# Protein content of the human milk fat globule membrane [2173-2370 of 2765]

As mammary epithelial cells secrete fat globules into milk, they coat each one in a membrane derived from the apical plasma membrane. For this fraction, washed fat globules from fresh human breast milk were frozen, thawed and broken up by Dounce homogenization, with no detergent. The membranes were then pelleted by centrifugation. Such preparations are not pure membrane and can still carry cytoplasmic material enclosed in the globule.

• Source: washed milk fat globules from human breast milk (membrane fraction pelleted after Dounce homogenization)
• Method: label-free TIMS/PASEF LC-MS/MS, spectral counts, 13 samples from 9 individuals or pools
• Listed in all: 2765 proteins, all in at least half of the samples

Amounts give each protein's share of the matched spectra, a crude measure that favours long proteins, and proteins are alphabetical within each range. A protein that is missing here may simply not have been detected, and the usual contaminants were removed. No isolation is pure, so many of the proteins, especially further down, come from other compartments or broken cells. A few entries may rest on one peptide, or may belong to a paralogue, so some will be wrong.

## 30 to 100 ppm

| gene | annotated in |
| --- | --- |
| ABR | cell projection and dendritic spine |
| ACP2 | lysosome |
| ACSL5 | mitochondrion and endoplasmic reticulum |
| ADK | nucleus and cytoplasm |
| AK2 | mitochondrion |
| ANKH | cell membrane |
| ARFGEF2/ARFGEF1 | cytoplasm and membrane |
| ARMCX3 | mitochondrion and cytoplasm |
| ATAD1 | mitochondrion and peroxisome |
| ATG3 | cytoplasm |
| ATP5F1D | mitochondrion |
| BABAM1 | cytoplasm and nucleus |
| BCKDHB | mitochondrion |
| BOLA2 | cytoplasm and nucleus |
| BPNT2 | Golgi |
| BTF3L4 |  |
| BZW2 | cytoplasm |
| C2CD5 | cytoplasmic vesicle membrane and cytoplasm |
| CC2D1B | nucleus |
| CD44 | cell membrane and cell projection |
| CD63 | cell membrane and lysosome |
| CDK16 | cytoplasm and cytoplasmic vesicle |
| CHMP2A | late endosome membrane and nucleus |
| CKAP5 | cytoplasm and cytoskeleton |
| CKB | cytoplasm and cytosol |
| CLASP1 | cytoplasm and cytoskeleton |
| CLN3 | lysosome and late endosome |
| COPS8 | cytoplasm and nucleus |
| CRELD1 | membrane |
| CRYZ | cytoplasm |
| CST3 | secreted |
| CTDSPL | nucleus |
| CTSC | lysosome |
| CYTH2 | cell membrane and cytoplasm |
| DCAKD |  |
| DCTN5 | cytoplasm and cytoskeleton |
| DECR2 | peroxisome |
| DEFB1 | secreted and membrane |
| DHRS13 | secreted |
| DNAJC16 | endoplasmic reticulum |
| DNAJC25 | membrane |
| DOLPP1 | endoplasmic reticulum |
| DPM3 | endoplasmic reticulum |
| DPP7 | lysosome and cytoplasmic vesicle |
| DRG2 | nucleus and cytoplasm |
| EDEM3 | endoplasmic reticulum |
| EPB41L5 | cytoplasm and cell junction |
| ESRP1 | nucleus |
| ETFB | mitochondrion |
| ETHE1 | cytoplasm and nucleus |
| FAAH | endomembrane system and cytoplasm |
| FAH |  |
| FBXL8 |  |
| FN3K |  |
| FNTA |  |
| GCHFR | nucleus and cytoplasm |
| GCSH | mitochondrion |
| GET4 | cytoplasm and cytosol |
| GGCX | endoplasmic reticulum |
| GHDC | endoplasmic reticulum and nucleus |
| GPAA1 | endoplasmic reticulum |
| GPD2 | mitochondrion |
| GPR89A/GPR89B | Golgi |
| GSK3A |  |
| GSK3B | cytoplasm and nucleus |
| GSS |  |
| H3C15 | nucleus and chromosome |
| HDAC11 | nucleus |
| HEATR5B | cytoplasm and perinuclear region |
| HIP1 | cytoplasm and nucleus |
| HS1BP3 |  |
| IARS2 | mitochondrion |
| IGHG2 | secreted and cell membrane |
| IGHG3 | secreted and cell membrane |
| IGKV3-20 | secreted and cell membrane |
| INF2 | cytoplasm and perinuclear region |
| INPP5K | endoplasmic reticulum and cytoplasm |
| ISG20 | nucleus and nucleolus |
| ITGA1 | membrane |
| IVD | mitochondrion |
| JTB | membrane and mitochondrion |
| KLC3 | cytoplasm and cytoskeleton |
| KRTCAP3 | membrane |
| LAMB2 | secreted and extracellular space |
| LAMTOR1 | lysosome and late endosome membrane |
| LAMTOR4 | lysosome |
| LCK | cell membrane and cytoplasm |
| LGALSL |  |
| LGMN | lysosome |
| LHPP | cytoplasm and nucleus |
| LRPPRC | mitochondrion and nucleus |
| LY6D | cell membrane |
| M6PR | lysosome |
| MAPRE1 | cytoplasm and cytoskeleton |
| MARCHF5 | mitochondrion and endoplasmic reticulum |
| MAT2A |  |
| MAT2B |  |
| MEGF9 | membrane |
| MICALL1 | recycling endosome membrane and late endosome membrane |
| MOB1A |  |
| MTX2 | mitochondrion |
| NAA15 | cytoplasm and nucleus |
| NAGLU | lysosome |
| NDUFA6 | mitochondrion |
| NDUFA7 | mitochondrion |
| NDUFV2 | mitochondrion |
| NIBAN1 | cytoplasm and membrane |
| NIT2 | cytoplasm |
| NKIRAS2 | cytoplasm |
| NOCT | cytoplasm and nucleus |
| NPEPL1 |  |
| NR3C1 | cytoplasm and nucleus |
| NTPCR |  |
| NUDC | cytoplasm and cytoskeleton |
| NUDCD1 | cytoplasm and nucleus |
| NUDT12 | cytoplasm and peroxisome |
| NUDT5 | nucleus |
| OSBPL11 | late endosome membrane and Golgi |
| PARVA | cell junction and focal adhesion |
| PCYOX1L | secreted |
| PEX10 | peroxisome |
| PGPEP1 | cytoplasm |
| PHLDA2 | cytoplasm and membrane |
| PHYH | peroxisome |
| PIGN | endoplasmic reticulum |
| PIP5K1B | cytoplasm and cytosol |
| PKP3 | nucleus and cell junction |
| PLA2G12A | secreted and cytoplasm |
| PLLP | cell membrane and myelin membrane |
| PLOD3 | rough endoplasmic reticulum and endoplasmic reticulum |
| PLTP | secreted and nucleus |
| PMVK | cytoplasm and cytosol |
| POFUT2 | endoplasmic reticulum and Golgi |
| PPM1B | cytoplasm and cytosol |
| PPP1CA | cytoplasm and nucleus |
| PPP1CC | cytoplasm and nucleus |
| PRPSAP1 |  |
| PSMB6 | cytoplasm and nucleus |
| PSMF1 | cytoplasm and endoplasmic reticulum |
| PTDSS2 | endoplasmic reticulum |
| PTEN | cytoplasm and nucleus |
| PTK7 | membrane and cell junction |
| PXN | cytoplasm and cytoskeleton |
| PYCARD | cytoplasm and inflammasome |
| RAC2 | cytoplasm |
| RASSF6 |  |
| RHOQ | cytoplasm and cell membrane |
| RICTOR | cell membrane and endoplasmic reticulum |
| RINT1 | cytoplasm and endoplasmic reticulum |
| RNASEL | cytoplasm and mitochondrion |
| RNF149 | membrane |
| RPL35A | cytoplasm |
| RPS27/RPS27L | cytoplasm and nucleus |
| SBF1 | cytoplasm and perinuclear region |
| SCAMP3 | membrane |
| SDHC | mitochondrion |
| SEPTIN11 | cytoplasm and cytoskeleton |
| SEPTIN9 | cytoplasm and cytoskeleton |
| SIL1 | endoplasmic reticulum |
| SLC16A4 | cell membrane |
| SLC35C1 | Golgi |
| SLC37A4 | endoplasmic reticulum |
| SLC49A3 | membrane |
| SLC52A2 | cell membrane |
| SLC5A6 | cell membrane and apical cell membrane |
| SMAD1 | cytoplasm and nucleus |
| SNRPD1 | cytoplasm and cytosol |
| SPAG9 | cytoplasm and perinuclear region |
| SRC | cell membrane and mitochondrion |
| SRI | cytoplasm and sarcoplasmic reticulum membrane |
| SRM |  |
| TAPBPL | cell membrane and endoplasmic reticulum |
| TFPI | secreted and microsome membrane |
| TGFBR3 | cell membrane and secreted |
| TINAGL1 | secreted |
| TJP3 | cell membrane and cell junction |
| TLCD1 | cell membrane |
| TMEM245 | membrane |
| TMEM41B | endoplasmic reticulum and endomembrane system |
| TMEM97 | rough endoplasmic reticulum membrane and nucleus |
| TPM3 | cytoplasm and cytoskeleton |
| TRAPPC2/TRAPPC2B | cytoplasm and perinuclear region |
| TRAPPC6B | Golgi and endoplasmic reticulum |
| TSPAN15 | cell membrane and late endosome membrane |
| TTC1 |  |
| TTC7A | cytoplasm and cell membrane |
| TTC9C |  |
| TUBG1 | cytoplasm and cytoskeleton |
| UBE2N | nucleus and cytoplasm |
| UBXN1 | cytoplasm |
| USP12 | nucleus and cytoplasm |
| USP40 |  |
| VAMP2/VAMP3 | cytoplasmic vesicle and secretory vesicle |
| VPS26B | cytoplasm and membrane |
| VPS53 | Golgi and endosome membrane |
| VSNL1 |  |
| WDFY1 | early endosome |
| WDR81 | early endosome membrane and late endosome membrane |